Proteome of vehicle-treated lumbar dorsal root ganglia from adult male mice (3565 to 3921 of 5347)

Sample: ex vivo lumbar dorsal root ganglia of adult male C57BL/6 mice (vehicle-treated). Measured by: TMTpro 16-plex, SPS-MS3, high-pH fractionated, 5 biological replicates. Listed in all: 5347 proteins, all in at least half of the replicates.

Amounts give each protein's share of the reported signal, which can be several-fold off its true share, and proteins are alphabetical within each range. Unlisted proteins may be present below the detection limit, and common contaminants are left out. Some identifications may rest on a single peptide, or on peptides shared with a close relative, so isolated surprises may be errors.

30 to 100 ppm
Abca5 (Cholesterol transporter ABCA5); Abcb8 (Mitochondrial potassium channel ATP-binding subunit); Abcf3 (ATP-binding cassette sub-family F member 3); Ace (Angiotensin-converting enzyme); Acsl5 (Long-chain-fatty-acid--CoA ligase 5); Alpl (Alkaline phosphatase, tissue-nonspecific isozyme); Ampd2 (AMP deaminase 2); Ano8 (Anoctamin-8); Ap3s1 (AP-3 complex subunit sigma-1).
Arap1 (Arf-GAP with Rho-GAP domain, ANK repeat and PH domain-containing protein 1); Arglu1 (Arginine and glutamate-rich protein 1); Arhgef2 (Rho guanine nucleotide exchange factor 2); Arl6ip5 (PRA1 family protein 3); Arpc1a (Actin-related protein 2/3 complex subunit 1A); Arsa (Arylsulfatase A); Atp5mf (ATP synthase F(0) complex subunit f, mitochondrial); Atrnl1 (Attractin-like protein 1); Bcas3 (BCAS3 microtubule associated cell migration factor).
Bltp3b (Bridge-like lipid transfer protein family member 3B); Brcc3 (Lys-63-specific deubiquitinase BRCC36); C9 (Complement component C9); Carns1 (Carnosine synthase 1); Casd1 (N-acetylneuraminate (7)9-O-acetyltransferase); Cbl (E3 ubiquitin-protein ligase CBL); Cd63 (CD63 antigen); Clec3b (Tetranectin); Cmc1 (COX assembly mitochondrial protein homolog).
Cnnm2 (Metal transporter CNNM2); Cobll1 (Cordon-bleu protein-like 1); Cog8 (Conserved oligomeric Golgi complex subunit 8); Cryzl1 (Quinone oxidoreductase-like protein 1); Cstf2t (Cleavage stimulation factor subunit 2 tau variant); Ctbs (Di-N-acetylchitobiase); Ctdsp1 (Carboxy-terminal domain RNA polymerase II polypeptide A small phosphatase 1); Ctsc (Dipeptidyl peptidase 1); Cul9 (Cullin-9).
Cutc (Copper homeostasis protein cutC homolog); Cxadr (Coxsackievirus and adenovirus receptor homolog); Cystm1 (Cysteine-rich and transmembrane domain-containing protein 1); Ddx50 (ATP-dependent RNA helicase DDX50); Degs1 (Sphingolipid delta(4)-desaturase DES1); Dnajc1 (DnaJ homolog subfamily C member 1); Efr3b (Protein EFR3 homolog B); Enpp6 (Glycerophosphocholine cholinephosphodiesterase ENPP6); Entpd6 (Ectonucleoside triphosphate diphosphohydrolase 6).
Evl (Ena/VASP-like protein); Fads2 (Acyl-CoA 6-desaturase); Fam169a (Soluble lamin-associated protein of 75 kDa); Fam210b (Protein FAM210B, mitochondrial); Gab1 (GRB2-associated-binding protein 1); Gba2 (Non-lysosomal glucosylceramidase); Gpr108 (Protein GPR108); Gpx3 (Glutathione peroxidase 3); Grcc10 (Protein C10).
Grk6 (G protein-coupled receptor kinase 6); Gypc (Glycophorin-C); Hax1 (HCLS1-associated protein X-1); Hsd11b1 (11-beta-hydroxysteroid dehydrogenase 1); Ier3ip1 (Immediate early response 3-interacting protein 1); Ift22 (Intraflagellar transport protein 22 homolog); Inppl1 (Phosphatidylinositol 3,4,5-trisphosphate 5-phosphatase 2); Ints3 (Integrator complex subunit 3); Las1l (Ribosomal biogenesis protein LAS1L).
Lgals3bp (Galectin-3-binding protein); Lmbrd1 (Lysosomal cobalamin transport escort protein LMBD1); Luc7l3 (Luc7-like protein 3); Lypla2 (Acyl-protein thioesterase 2); Lyrm9 (LYR motif-containing protein 9); Magi1 (Membrane-associated guanylate kinase, WW and PDZ domain-containing protein 1); Maneal (Glycoprotein endo-alpha-1,2-mannosidase-like protein); Map1lc3a (Microtubule-associated protein 1 light chain 3 alpha); Map3k5 (Mitogen-activated protein kinase kinase kinase 5).
Mblac2 (Acyl-coenzyme A thioesterase MBLAC2); Meak7 (MTOR-associated protein MEAK7); Mettl13 (eEF1A lysine and N-terminal methyltransferase); Mfsd1 (Lysosomal dipeptide transporter MFSD1); Mical3 ([F-actin]-monooxygenase MICAL3); Mpdu1 (Mannose-P-dolichol utilization defect 1 protein); Mrgprd (Mas-related G-protein coupled receptor member D); Mrps31 (Small ribosomal subunit protein mS31); Mtres1 (Mitochondrial transcription rescue factor 1).
Mttp (Microsomal triglyceride transfer protein large subunit); Ndel1 (Nuclear distribution protein nudE-like 1); Nipa1 (Magnesium transporter NIPA1); Nrcam (Neuronal cell adhesion molecule); Ntng1 (Netrin-G1); Nudcd1 (NudC domain-containing protein 1); Nup43 (Nucleoporin Nup43); Obscn (Obscurin); Orai1 (Calcium release-activated calcium channel protein 1).
Parp4 (Protein mono-ADP-ribosyltransferase PARP4); Patj (InaD-like protein); Pcolce (Procollagen C-endopeptidase enhancer 1); Pde1c (Dual specificity calcium/calmodulin-dependent 3',5'-cyclic nucleotide phosphodiesterase 1C); Pde6d (Retinal rod rhodopsin-sensitive cGMP 3',5'-cyclic phosphodiesterase subunit delta); Phpt1 (14 kDa phosphohistidine phosphatase); Pja2 (E3 ubiquitin-protein ligase Praja-2); Pmvk (Phosphomevalonate kinase); Ppil1 (Peptidyl-prolyl cis-trans isomerase-like 1).
Prkag2 (5'-AMP-activated protein kinase subunit gamma-2); Prrt2 (Proline-rich transmembrane protein 2); Psme3 (Proteasome activator complex subunit 3); Psme4 (Proteasome activator complex subunit 4); Ptgs1 (Prostaglandin G/H synthase 1); Q5EBG8 (Uncharacterized protein C1orf50 homolog); Q8C3W1 (Uncharacterized protein C1orf198 homolog); Qrsl1 (Glutamyl-tRNA(Gln) amidotransferase subunit A, mitochondrial); Rab32 (Ras-related protein Rab-32).
Ranbp6 (Ran-binding protein 6); Rbm25 (RNA-binding protein 25); Rbm39 (RNA-binding protein 39); Rnf170 (E3 ubiquitin-protein ligase RNF170); Sarnp (SAP domain-containing ribonucleoprotein); Serpinb1b (Leukocyte elastase inhibitor B); Slc30a9 (Proton-coupled zinc antiporter SLC30A9, mitochondrial); Snrnp40 (U5 small nuclear ribonucleoprotein 40 kDa protein); Snx27 (Sorting nexin-27).
Srpk1 (SRSF protein kinase 1); Srsf10 (Serine/arginine-rich splicing factor 10); Srsf6 (Serine/arginine-rich splicing factor 6); Stk3 (Serine/threonine-protein kinase 3); Synpo2 (Synaptopodin-2); Synpr (Synaptoporin); Syt4 (Synaptotagmin-4); Tbc1d17 (TBC1 domain family member 17); Timm23 (Mitochondrial import inner membrane translocase subunit Tim23).
Timp2 (Metalloproteinase inhibitor 2); Tlcd3b (Ceramide synthase); Tma7 (Translation machinery-associated protein 7); Tmcc3 (Transmembrane and coiled-coil domain protein 3); Tmem38b (Trimeric intracellular cation channel type B); Tomm40l (Mitochondrial import receptor subunit TOM40B); Tprg1l (Tumor protein p63-regulated gene 1-like protein); Trip12 (E3 ubiquitin-protein ligase TRIP12); Ttbk2 (Tau-tubulin kinase 2).
Ttc1 (Tetratricopeptide repeat protein 1); Ttyh1 (Protein tweety homolog 1); Tubgcp2 (Gamma-tubulin complex component 2); Ube3b (Ubiquitin-protein ligase E3B); Uck1 (Uridine-cytidine kinase 1); Vamp8 (Vesicle-associated membrane protein 8); Vps37c (Vacuolar protein sorting-associated protein 37C); Vtn (Vitronectin); Wasl (Actin nucleation-promoting factor WASL).
Wdr82 (WD repeat-containing protein 82); Wdr91 (WD repeat-containing protein 91); Xpo4 (Exportin-4); Xylt2 (Xylosyltransferase 2); Yipf5 (Protein YIPF5).

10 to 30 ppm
Abcb11 (Bile salt export pump); Abhd14b (Putative protein-lysine deacylase ABHD14B); Abhd2 (Monoacylglycerol lipase ABHD2); Abracl (Costars family protein ABRACL); Acad11 (Acyl-CoA dehydrogenase family member 11); Acot6 (Acyl-coenzyme A thioesterase 6); Acot8 (Acyl-coenzyme A thioesterase 8); Actl6a (Actin-like protein 6A); Aifm2 (Ferroptosis suppressor protein 1); Akap9 (A-kinase anchor protein 9); Akt1s1 (Proline-rich AKT1 substrate 1); Alg9 (Alpha-1,2-mannosyltransferase ALG9); Amfr (E3 ubiquitin-protein ligase AMFR); Ankib1 (Ankyrin repeat and IBR domain-containing protein 1); Ankrd13d (Ankyrin repeat domain-containing protein 13D); Ankrd28 (Serine/threonine-protein phosphatase 6 regulatory ankyrin repeat subunit A); Ap1s2 (AP-1 complex subunit sigma-2); Aprt (Adenine phosphoribosyltransferase); Aqp1 (Aquaporin-1); Arfgap2 (ADP-ribosylation factor GTPase-activating protein 2); Arhgap24 (Rho GTPase-activating protein 24); Arhgap44 (Rho GTPase-activating protein 44); Arxes2 (Adipocyte-related X-chromosome expressed sequence 2); Atox1 (Copper transport protein ATOX1); Atp6v1g1 (V-type proton ATPase subunit G 1).
Aup1 (Lipid droplet-regulating VLDL assembly factor AUP1); B3glct (Beta-1,3-glucosyltransferase); Bcr (Breakpoint cluster region protein); Bet1 (BET1 homolog); Bicd1 (Protein bicaudal D homolog 1); Cacnb3 (Voltage-dependent L-type calcium channel subunit beta-3); Camkk1 (Calcium/calmodulin-dependent protein kinase kinase 1); Cap2 (Adenylyl cyclase-associated protein 2); Cc2d1a (Coiled-coil and C2 domain-containing protein 1A); Ccdc136 (Coiled-coil domain-containing protein 136); Ccdc43 (Coiled-coil domain-containing protein 43); Ccdc88a (Girdin); Cd74 (H-2 class II histocompatibility antigen gamma chain); Cda (Cytidine deaminase); Cdnf (Cerebral dopamine neurotrophic factor); Cfap36 (Cilia- and flagella-associated protein 36); Chmp5 (Charged multivesicular body protein 5); Coa5 (Cytochrome c oxidase assembly factor 5); Ctsg (Cathepsin G); Dab2 (Disabled homolog 2); Dad1 (Dolichyl-diphosphooligosaccharide--protein glycosyltransferase subunit DAD1); Deptor (DEP domain-containing mTOR-interacting protein); Dkk3 (Dickkopf-related protein 3); Dnajb1 (DnaJ homolog subfamily B member 1); Dnajc9 (DnaJ homolog subfamily C member 9).
Dus3l (tRNA-dihydrouridine(47) synthase [NAD(P)(+)]-like); Ednrb (Endothelin receptor type B); Ehhadh (Peroxisomal bifunctional enzyme); Eml4 (Echinoderm microtubule-associated protein-like 4); Ensa (Alpha-endosulfine); Fam114a1 (Protein Noxp20); Fam3c (Protein FAM3C); Fgf13 (Fibroblast growth factor 13); Fkbp11 (Peptidyl-prolyl cis-trans isomerase FKBP11); Fmo5 (Flavin-containing monooxygenase 5); Fmod (Fibromodulin); Fxyd6 (FXYD domain-containing ion transport regulator 6); Gad1 (Glutamate decarboxylase 1); Gan (Gigaxonin); Gid8 (Glucose-induced degradation protein 8 homolog); Gna14 (Guanine nucleotide-binding protein subunit alpha-14); Gpam (Glycerol-3-phosphate acyltransferase 1, mitochondrial); Gpat4 (Glycerol-3-phosphate acyltransferase 4); Gpc4 (Glypican-4); Gpr37 (Prosaposin receptor GPR37); Gprc5b (G-protein coupled receptor family C group 5 member B); Gria1 (Glutamate receptor 1); Guk1 (Guanylate kinase); Hcn2 (Potassium/sodium hyperpolarization-activated cyclic nucleotide-gated channel 2); Hexim1 (Protein HEXIM1).
Hmgb2 (High mobility group protein B2); Hnrnpa0 (Heterogeneous nuclear ribonucleoprotein A0); Hnrnpul1 (Heterogeneous nuclear ribonucleoprotein U-like protein 1); Hscb (Iron-sulfur cluster co-chaperone protein HscB); Iba57 (Iron-sulfur cluster assembly factor IBA57, mitochondrial); Ighm (Immunoglobulin heavy constant mu); Igkc (Immunoglobulin kappa constant); Ik (Protein Red); Iscu (Iron-sulfur cluster assembly enzyme ISCU); Kbtbd11 (Kelch repeat and BTB domain-containing protein 11); Lamtor5 (Ragulator complex protein LAMTOR5); Ltbp4 (Latent-transforming growth factor beta-binding protein 4); Mcee (Methylmalonyl-CoA epimerase, mitochondrial); Megf8 (Multiple epidermal growth factor-like domains protein 8); Mfn1 (Mitofusin-1); Mindy1 (Ubiquitin carboxyl-terminal hydrolase MINDY-1); Mix23 (Protein MIX23); Mmd2 (Monocyte to macrophage differentiation factor 2); Mrpl23 (Large ribosomal subunit protein uL23m); Msmo1 (Methylsterol monooxygenase 1); Mta2 (Metastasis-associated protein MTA2); Mtco1 (Cytochrome c oxidase subunit 1); Mtfr1l (Mitochondrial fission regulator 1-like); Mtmr14 (Phosphatidylinositol-3,5-bisphosphate 3-phosphatase MTMR14); Mtnd4l (NADH-ubiquinone oxidoreductase chain 4L).
Mtrex (Exosome RNA helicase MTR4); Myadm (Myeloid-associated differentiation marker); Myl9 (Myosin regulatory light polypeptide 9); Ndufb1 (NADH dehydrogenase [ubiquinone] 1 beta subcomplex subunit 1); Nelfb (Negative elongation factor B); Nfkb1 (Nuclear factor NF-kappa-B p105 subunit); Nhsl3 (NHS-like protein 3); Nln (Neurolysin, mitochondrial); Nmb (Neuromedin-B); Nop16 (Nucleolar protein 16); Nrn1 (Neuritin); Nrp1 (Neuropilin-1); Nt5c2 (Cytosolic purine 5'-nucleotidase); Nudt16 (U8 snoRNA-decapping enzyme); Numb (Protein numb homolog); Nup37 (Nucleoporin Nup37); Osbpl5 (Oxysterol-binding protein-related protein 5); Otog (Otogelin); P4htm (Transmembrane prolyl 4-hydroxylase); Pals1 (Protein PALS1); Pcp4 (Calmodulin regulator protein PCP4); Pdcd4 (Programmed cell death protein 4); Pde11a (Dual 3',5'-cyclic-AMP and -GMP phosphodiesterase 11A); Pfas (Phosphoribosylformylglycinamidine synthase); Pik3ca (Phosphatidylinositol 4,5-bisphosphate 3-kinase catalytic subunit alpha isoform).
Pip5k1c (Phosphatidylinositol 4-phosphate 5-kinase type-1 gamma); Plscr4 (Phospholipid scramblase 4); Plxnb3 (Plexin-B3); Pnkp (Bifunctional polynucleotide phosphatase/kinase); Podn (Podocan); Pptc7 (Protein phosphatase PTC7 homolog); Prkab1 (5'-AMP-activated protein kinase subunit beta-1); Prkd1 (Serine/threonine-protein kinase D1); Pttg1ip (Pituitary tumor-transforming gene 1 protein-interacting protein); Q99KU6 (Bombesin receptor-activated protein C6orf89 homolog); Qsox2 (Sulfhydryl oxidase 2); Rabl3 (Rab-like protein 3); Rae1 (mRNA export factor); Rars2 (Probable arginine--tRNA ligase, mitochondrial); Rbm14 (RNA-binding protein 14); Retreg1 (Reticulophagy regulator 1); Retreg2 (Reticulophagy regulator 2); Rgs6 (Regulator of G-protein signaling 6); Rmdn3 (Regulator of microtubule dynamics protein 3); Rnf123 (E3 ubiquitin-protein ligase RNF123); Rogdi (Protein rogdi homolog); Rprd1b (Regulation of nuclear pre-mRNA domain-containing protein 1B); Rps6ka5 (Ribosomal protein S6 kinase alpha-5); Saraf (Store-operated calcium entry-associated regulatory factor); Sbspon (Somatomedin-B and thrombospondin type-1 domain-containing protein).
Scara5 (Scavenger receptor class A member 5); Scg5 (Neuroendocrine protein 7B2); Sec14l2 (SEC14-like protein 2); Sema7a (Semaphorin-7A); Sf3b4 (Splicing factor 3B subunit 4); Shoc2 (Leucine-rich repeat protein SHOC-2); Slc12a6 (Solute carrier family 12 member 6); Slc17a5 (Sialin); Slc25a40 (Mitochondrial glutathione transporter SLC25A40); Slc38a1 (Sodium-coupled neutral amino acid symporter 1); Slc6a13 (Sodium- and chloride-dependent GABA transporter 2); Slc8a2 (Sodium/calcium exchanger 2); Smchd1 (Structural maintenance of chromosomes flexible hinge domain-containing protein 1); Smndc1 (Survival of motor neuron-related-splicing factor 30); Smpd1 (Sphingomyelin phosphodiesterase); Smpdl3a (Cyclic GMP-AMP phosphodiesterase SMPDL3A); Smyd5 (Protein-lysine N-trimethyltransferase SMYD5); Spns1 (Protein spinster homolog 1); Spon1 (Spondin-1); Ssbp1 (Single-stranded DNA-binding protein, mitochondrial); Stmn2 (Stathmin-2); Strip1 (Striatin-interacting protein 1); Stxbp5l (Syntaxin-binding protein 5-like); Swi5 (DNA repair protein SWI5 homolog); Taco1 (Translational activator of cytochrome c oxidase 1).
Taok3 (Serine/threonine-protein kinase TAO3); Tbc1d10a (TBC1 domain family member 10A); Tbl1x (F-box-like/WD repeat-containing protein TBL1X); Tbxas1 (Thromboxane-A synthase); Tfb1m (Dimethyladenosine transferase 1, mitochondrial); Tfip11 (Tuftelin-interacting protein 11); Thnsl2 (Threonine synthase-like 2); Tmcc1 (Transmembrane and coiled-coil domains protein 1); Tmem115 (Transmembrane protein 115); Tmub1 (Transmembrane and ubiquitin-like domain-containing protein 1); Tnfrsf21 (Tumor necrosis factor receptor superfamily member 21); Tpp1 (Tripeptidyl-peptidase 1); Trabd (TraB domain-containing protein); Tspan31 (Tetraspanin-31); Ttc5 (Tetratricopeptide repeat protein 5); Ttc9c (Tetratricopeptide repeat protein 9C); Ttyh2 (Protein tweety homolog 2); Txndc17 (Thioredoxin domain-containing protein 17); Uba5 (Ubiquitin-like modifier-activating enzyme 5); Ubac1 (Ubiquitin-associated domain-containing protein 1); Uqcc4 (Ubiquinol-cytochrome c reductase complex assembly factor 4); Urod (Uroporphyrinogen decarboxylase); Usp47 (Ubiquitin carboxyl-terminal hydrolase 47); Vps26c (Vacuolar protein sorting-associated protein 26C); Vps28 (Vacuolar protein sorting-associated protein 28 homolog).
Vps36 (Vacuolar protein-sorting-associated protein 36); Wars2 (Tryptophan--tRNA ligase, mitochondrial); Wipi2 (WD repeat domain phosphoinositide-interacting protein 2); Wwp1 (NEDD4-like E3 ubiquitin-protein ligase WWP1); Zc3h14 (Zinc finger CCCH domain-containing protein 14); Zc3h4 (Zinc finger CCCH domain-containing protein 4); Zeb2 (Zinc finger E-box-binding homeobox 2); Zfp37 (Zinc finger protein 37).